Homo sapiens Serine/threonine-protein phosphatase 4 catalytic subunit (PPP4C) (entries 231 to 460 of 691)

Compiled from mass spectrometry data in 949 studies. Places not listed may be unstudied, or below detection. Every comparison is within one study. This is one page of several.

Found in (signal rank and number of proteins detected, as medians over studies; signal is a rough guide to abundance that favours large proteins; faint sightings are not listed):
* BT12 cells — no. 1300 of 2400 (1 study)
* bronchial epithelial cells — no. 2000 of 5500 (1 study)
* iPSC-derived myoblasts — no. 2100 of 5700 (1 study)
* JeKo-1 cells — no. 2100 of 5500 (1 study)
* cortical plate — no. 1400 of 2600 (1 study)
* patient-derived glioblastoma cells — no. 1800 of 4100 (1 study)
* SK-MEL-28 cells — no. 2900 of 11000 (1 study)
* P12-ICHIKAWA cells — no. 1600 of 3300 (1 study)
* colon cancer cells — no. 2200 of 6100 (1 study)
* A549 cells (Homo sapiens with Human adenovirus C serotype 5) — no. 2100 of 5600 (1 study)
* 293T cells (Homo sapiens with Severe acute respiratory syndrome coronavirus 2) — no. 2400 of 7600 (1 study)
* cardiac microtissue — no. 1600 of 3300 (1 study)
* lung tumor — no. 2300 of 6600 (3 studies, 2200 to 3300)
* LNCaP cells — no. 2200 of 6300 (5 studies, 1700 to 3800)
* HepAD38 cells — no. 1900 of 4400 (1 study)
* H4 cells — no. 2000 of 5100 (1 study)
* adrenal gland — no. 2100 of 5600 (2 studies, 1900 to 2300)
* cerebral organoids — no. 2200 of 6100 (7 studies, 1000 to 3900)
* Merkel cell carcinoma xenograft tumor (Homo sapiens with Mus musculus) — no. 2900 of 11000 (1 study)
* endometrium — no. 1800 of 4000 (1 study)
* epidermis of skin equivalent — no. 1700 of 3700 (1 study)
* liver sinusoidal endothelial cells — no. 2300 of 6800 (1 study)
* Panc-1 cells — no. 2300 of 6600 (5 studies, 1100 to 3100)
* urinary bladder — no. 1900 of 4600 (1 study)
* imBMEP-A cells — no. 1700 of 3500 (1 study)
* brain — no. 1800 of 3800 (3 studies, 360 to 2600)
* NCI-H1975 cells — no. 2100 of 5500 (2 studies, 2000 to 2200)
* Ewing sarcoma cells — no. 2400 of 7300 (1 study)
* MOLT-16 cells — no. 1600 of 3400 (1 study)
* umbilical vein endothelial cells — no. 2200 of 5900 (3 studies, 1800 to 2200)
* enteroids — no. 2300 of 6300 (1 study)
* SCC-25 cells — no. 1600 of 3300 (1 study)
* semen — no. 1200 of 1800 (1 study)
* HFF-1 cells — no. 2100 of 5400 (3 studies, 2000 to 2800)
* SeAx cells — no. 1700 of 3500 (1 study)
* iPSC-derived podocytes — no. 1700 of 3400 (1 study)
* bronchial epithelial cells (Homo sapiens with Severe acute respiratory syndrome coronavirus 2) — no. 2100 of 5400 (1 study)
* MUTZ-3 cells — no. 1800 of 4200 (1 study)
* KM12C cells — no. 2300 of 6800 (1 study)
* Caco-2 cells — no. 2100 of 5700 (4 studies, 870 to 2800)
* OE19 cells — no. 1600 of 3200 (1 study)
* jejunal mucosa — no. 2300 of 6400 (1 study)
* rectal cancer — no. 1800 of 4000 (1 study)
* PC-3 and PC-3M cells — no. 1500 of 2600 (1 study)
* KYSE-270 cells — no. 2600 of 8300 (1 study)
* HMEC-1 cells — no. 1700 of 3300 (1 study)
* pancreatic duct-like organoids — no. 2100 of 5200 (2 studies, 1400 to 2700)
* glioblastoma cells — no. 2300 of 6400 (5 studies, 1200 to 3800)
* HSC-6 cells — no. 1600 of 3200 (1 study)
* U1 cells (Homo sapiens with Human immunodeficiency virus 1) — no. 2300 of 6400 (1 study)
* Huh1 cells — no. 2200 of 5900 (2 studies, 2100 to 2300)
* meibomian gland carcinoma cells — no. 1800 of 3800 (1 study)
* A549-ACE2 cells (Homo sapiens with Severe acute respiratory syndrome coronavirus 2) — no. 2200 of 5700 (3 studies, 2000 to 2900)
* Huh-7 Lunet cells — no. 1500 of 2700 (1 study)
* transplanted colon organoids — no. 2000 of 4700 (1 study)
* SNU-C5 cells (Homo sapiens with Escherichia coli) — no. 2800 of 9100 (1 study)
* KG-1a cells — no. 2200 of 6000 (1 study)
* HSB-2 cells — no. 1700 of 3300 (1 study)
* hTERT-BJ-5ta fibroblasts — no. 1400 of 2300 (1 study)
* DAOY cells — no. 2200 of 5900 (2 studies, 2000 to 2500)
* limbal epithelial stem cells — no. 1900 of 4100 (1 study)
* AMO-1 cells — no. 2100 of 5300 (1 study)
* HT-1080 cells — no. 2100 of 5000 (5 studies, 1500 to 4000)
* induced neurons — no. 2400 of 6700 (4 studies, 1200 to 3800)
* ABC-1 cells — no. 1700 of 3300 (1 study)
* glioma stem cells — no. 2700 of 8500 (2 studies, 2200 to 3200)
* tumor-associated macrophages — no. 2000 of 4700 (2 studies, 1700 to 2300)
* intestinal epithelial cell monolayers — no. 2200 of 5500 (1 study)
* exocrine pancreas — no. 2200 of 5800 (2 studies, 2200 to 2300)
* 293T cells — no. 2200 of 5400 (2 studies, 1900 to 2400)
* astrocytes — no. 1700 of 3200 (2 studies, 1600 to 1700)
* A1847 cells — no. 2000 of 4400 (1 study)
* lung — no. 2800 of 8800 (3 studies, 2300 to 3900)
* GP2d cells — no. 2300 of 6200 (1 study)
* naive T cells — no. 2200 of 5400 (1 study)
* Capan-2 cells — no. 2100 of 4900 (1 study)
* bronchial epithelial cells (Homo sapiens with Severe acute respiratory syndrome-related coronavirus) — no. 2200 of 5400 (1 study)
* cardiac organoids — no. 2200 of 5200 (2 studies, 1900 to 2400)
* MDA-MB-415 cells — no. 1900 of 4000 (1 study)
* UM-UC-3 cells — no. 1900 of 4100 (2 studies, 1700 to 2100)
* coronary artery endothelial cells — no. 1900 of 3900 (2 studies, 1800 to 1900)
* hESC-derived organoids — no. 2500 of 7200 (1 study)
* A549 cells — no. 2400 of 6500 (22 studies, middle half 1900 to 3000)
* anus — no. 1500 of 2600 (1 study)
* acute myeloid leukemia cells — no. 2000 of 4300 (1 study)
* bone marrow stromal stem cells — no. 1800 of 3700 (1 study)
* Ewing sarcoma xenograft tumors (Homo sapiens with Mus musculus) — no. 2300 of 5600 (1 study)
* SU-DIPGXIII cells — no. 1500 of 2600 (1 study)
* CD34+ hematopoietic stem/progenitor cells — no. 2500 of 7000 (1 study)
* Calu-3 cells (Homo sapiens with Severe acute respiratory syndrome coronavirus 2) — no. 2600 of 7400 (4 studies, 2200 to 3400)
* 22Rv1 cells — no. 2300 of 6000 (5 studies, 1100 to 4400)
* Ramos cells — no. 2300 of 5500 (4 studies, 1400 to 2900)
* BJ-5ta cells — no. 2400 of 6400 (1 study)
* mesenchymal stem cells — no. 2500 of 6800 (3 studies, 2000 to 4700)
* MelJuSo cells — no. 2500 of 6700 (1 study)
* medulla oblongata — no. 1600 of 2900 (1 study)
* iPSC-derived cortical neurons — no. 2300 of 5500 (2 studies, 2000 to 2500)
* SNU-C5 cells — no. 2700 of 8000 (1 study)
* bladder cancer cell lines — no. 2100 of 4900 (1 study)
* monocyte-derived macrophages — no. 2300 of 5800 (4 studies, 1900 to 2600)
* giant cell tumor of bone cells — no. 2600 of 7000 (1 study)
* SUM159PT cells — no. 2300 of 5600 (5 studies, 1800 to 3800)
* OCI-AML3 cells — no. 2000 of 4300 (3 studies, 1600 to 2800)
* neural stem cell spheroids — no. 1600 of 2600 (1 study)
* MV4-11 cells — no. 2500 of 6300 (6 studies, 1500 to 3800)
* K029A cells — no. 2500 of 6600 (1 study)
* teratoma — no. 1800 of 3400 (1 study)
* tear fluid — no. 1600 of 2700 (2 studies)
* WM239A cells — no. 2600 of 7200 (1 study)
* kidney — no. 2200 of 5200 (2 studies, 1700 to 2800)
* small airway — no. 1600 of 2600 (1 study)
* Huh7 cells (Homo sapiens with Severe acute respiratory syndrome coronavirus 2) — no. 2700 of 7600 (1 study)
* tumor pericytes — no. 2300 of 5600 (1 study)
* NALM-6 cells — no. 2800 of 8100 (1 study)
* Calu-3 cells — no. 2700 of 7400 (2 studies, 2400 to 3000)
* epithelium overlying fibroblastic foci — no. 1600 of 2500 (1 study)
* esophagus — no. 2400 of 5900 (2 studies, 2000 to 2800)
* RERF-LC-KJ cells — no. 1800 of 3300 (1 study)
* ACHN cells — no. 1800 of 3400 (1 study)
* gingival fibroblasts (Homo sapiens with Human alphaherpesvirus 1) — no. 2300 of 5200 (1 study)
* carotid atherosclerotic plaque — no. 2100 of 4400 (1 study)
* NUGC cells — no. 1500 of 2200 (1 study)
* T-ALL cells — no. 2200 of 4800 (2 studies, 410 to 4000)
* skin fibroblasts — no. 2100 of 4500 (6 studies, 1600 to 3100)
* Ishikawa cells — no. 2300 of 5400 (2 studies, 1500 to 3200)
* retinal pigment epithelium — no. 2700 of 7100 (1 study)
* PSN1 cells — no. 3000 of 8900 (1 study)
* amnion — no. 1500 of 2100 (1 study)
* ERα-CALUX cells — no. 2200 of 4700 (1 study)
* pancreatic cancer cells — no. 2700 of 7000 (2 studies, 1200 to 4200)
* BT-20 cells — no. 2500 of 6000 (2 studies, 1500 to 3500)
* differentiated neural progenitor cells — no. 2500 of 5900 (1 study)
* HT-29 cells — no. 2800 of 7500 (5 studies, 1900 to 3500)
* AML cells — no. 2500 of 6000 (3 studies, 1300 to 2900)
* neuroblastoma cells — no. 2000 of 3800 (1 study)
* fibroblasts — no. 2700 of 6800 (5 studies, 1800 to 4300)
* VCaP cells — no. 2600 of 6300 (2 studies, 2300 to 2800)
* MDA-MB-231 cells — no. 2300 of 4900 (31 studies, middle half 1800 to 3100)
* dermal microvascular endothelial cells — no. 2700 of 6700 (2 studies, 2600 to 2800)
* Caki-1 cells — no. 1900 of 3400 (1 study)
* adipose-derived stem cells — no. 1800 of 3100 (1 study)
* macrophages — no. 2000 of 3900 (1 study)
* colon organoids — no. 2800 of 7500 (1 study)
* intestinal organoid monolayers (Homo sapiens with microbial community) — no. 2600 of 6300 (1 study)
* KM12L4a cells — no. 2500 of 5600 (1 study)
* chronic lymphocytic leukemia cells — no. 1900 of 3400 (2 studies, 1900 to 2000)
* monocyte-derived mature dendritic cells (Homo sapiens with Human alphaherpesvirus 1) — no. 2100 of 3900 (1 study)
* MRC-5 cells — no. 2300 of 4700 (2 studies, 1700 to 2800)
* intestine — no. 1700 of 2600 (1 study)
* MKL-1 cells (Homo sapiens with Merkel cell polyomavirus) — no. 2100 of 3900 (1 study)
* bone marrow mesenchymal progenitor cells — no. 1900 of 3500 (1 study)
* granulosa cells — no. 2400 of 5200 (2 studies, 2200 to 2600)
* HGEK-16 gingival keratinocytes (Homo sapiens with Aggregatibacter aphrophilus with Aggregatibacter actinomycetemcomitans) — no. 1900 of 3300 (1 study)
* placenta — no. 1700 of 2500 (1 study)
* neutrophils — no. 1900 of 3200 (3 studies, 1700 to 2000)
* NB4 cells — no. 2600 of 6000 (1 study)
* triple-negative breast cancer cells — no. 1600 of 2300 (1 study)
* Mono-Mac-6 cells — no. 2600 of 6000 (1 study)
* ECRF24 cells — no. 1900 of 3300 (1 study)
* PNT1A cells — no. 2400 of 5300 (1 study)
* CD34+ bone marrow cells — no. 2100 of 4100 (1 study)
* iPSC-derived neuronal cells — no. 2900 of 7600 (1 study)
* SKOV3-IP1 cells — no. 2700 of 6300 (1 study)
* skin — no. 2000 of 3600 (8 studies, middle half 1600 to 2400)
* SK-HEP-1 cells — no. 2000 of 3600 (1 study)
* brain organoids (Homo sapiens with Oropouche virus) — no. 2400 of 5200 (1 study)
* iPSC-derived neurons — no. 2800 of 6800 (6 studies, 1500 to 3200)
* A549-hACE2 cells (Homo sapiens with Severe acute respiratory syndrome coronavirus 2) — no. 2800 of 6700 (1 study)
* T2 cells — no. 2300 of 4700 (1 study)
* HPAC cells — no. 2600 of 6100 (1 study)
* peripheral blood mononuclear cells — no. 2700 of 6300 (3 studies, 2000 to 4000)
* UT-7 cells — no. 2600 of 5900 (1 study)
* RS4;11 cells — no. 2600 of 5800 (1 study)
* SK-N-BE(2) cells (Homo sapiens with Human alphaherpesvirus 3) — no. 2500 of 5600 (1 study)
* A549-hACE2 cells — no. 2800 of 6700 (1 study)
* frontal cortex — no. 2500 of 5300 (2 studies, 1200 to 3800)
* U937 cells — no. 2500 of 5400 (6 studies, 29 to 4000)
* myotubes — no. 2400 of 4800 (1 study)
* OCI-AML2 cells — no. 2500 of 5200 (2 studies, 2200 to 2800)
* HGEK-16 gingival keratinocytes (Homo sapiens with Aggregatibacter aphrophilus) — no. 2000 of 3300 (1 study)
* OMM2.3 cells — no. 2000 of 3300 (1 study)
* low-density neutrophils — no. 2000 of 3200 (1 study)
* MM6 cells — no. 2600 of 5900 (1 study)
* A-498 cells — no. 2500 of 5300 (2 studies, 1900 to 3200)
* lentoid bodies — no. 3200 of 8700 (1 study)
* NCI-H838 cells — no. 1900 of 3100 (1 study)
* H1975 cells — no. 1900 of 3000 (1 study)
* stratum corneum — no. 2100 of 3500 (1 study)
* BT40 cells — no. 2400 of 4600 (1 study)
* GSC456 glioblastoma stem cells — no. 2900 of 7000 (1 study)
* HGEK-16 gingival keratinocytes (Homo sapiens with Aggregatibacter actinomycetemcomitans) — no. 2000 of 3300 (1 study)
* OE33 cells — no. 2400 of 4600 (2 studies, 2300 to 2400)
* LS1034 cells — no. 3100 of 7900 (1 study)
* olfactory mucosa — no. 2000 of 3300 (1 study)
* hepatocyte spheroids — no. 2000 of 3200 (1 study)
* OCI-AML5 cells — no. 2700 of 5900 (1 study)
* pancreatic stellate cells — no. 2300 of 4200 (1 study)
* C3A cells — no. 2100 of 3400 (1 study)
* endothelial cells — no. 2300 of 4300 (1 study)
* MCF7 and T47D cells — no. 3000 of 7400 (1 study)
* ML-2 cells — no. 2700 of 5800 (1 study)
* KG-1 cells — no. 2700 of 6000 (1 study)
* embryoid bodies — no. 3000 of 7200 (1 study)
* SIG-M5 cells — no. 2700 of 5800 (1 study)
* BeWo b30 cells — no. 2300 of 4000 (1 study)
* EOL-1 cells — no. 2700 of 5900 (1 study)
* exocrine pancreas parenchyma — no. 2700 of 5900 (1 study)
* cervical squamous cell carcinoma cells — no. 2900 of 6300 (1 study)
* aortic smooth muscle cells — no. 2600 of 5300 (1 study)
* MOLT-4 cells — no. 2700 of 5600 (2 studies, 2500 to 2800)
* Mast97 cells — no. 3400 of 8700 (1 study)
* Huh7 xenograft tumor (Homo sapiens with Mus musculus) — no. 2400 of 4400 (1 study)
* CD4+ T cells — no. 3200 of 7700 (2 studies, 1800 to 4600)
* monocytes — no. 2100 of 3400 (2 studies, 2100 to 2200)
* embryonic stem cells — no. 3100 of 7200 (5 studies, 2700 to 5800)
* ovarian tumor — no. 3100 of 7300 (3 studies, 2700 to 3200)
* MDA-MB-468 cells — no. 2800 of 6200 (4 studies, 1700 to 3200)
* NCI-H1568 cells — no. 3100 of 7200 (1 study)
* SNU-423 cells — no. 3000 of 6600 (1 study)
* PL-21 cells — no. 2800 of 5700 (1 study)
* right atrial appendage — no. 2300 of 3900 (1 study)
* ME-1 cells — no. 2800 of 5800 (1 study)
* mature monocyte-derived dendritic cells (Homo sapiens with human herpesvirus 2) — no. 2300 of 3800 (1 study)
* iPSC-derived cardiac cells — no. 3000 of 6800 (1 study)
* MRC-5 cells (Homo sapiens with Simian adenovirus Y25 with Severe acute respiratory syndrome coronavirus 2) — no. 2800 of 5900 (1 study)
* SW1990 cells — no. 3100 of 7000 (1 study)
* RPTEC/TERT1 cells — no. 2300 of 4000 (1 study)
* prostate cancer organoids — no. 3100 of 7100 (1 study)
* primary hepatocytes — no. 2700 of 5400 (2 studies)
* osteosarcoma cells — no. 3100 of 7100 (1 study)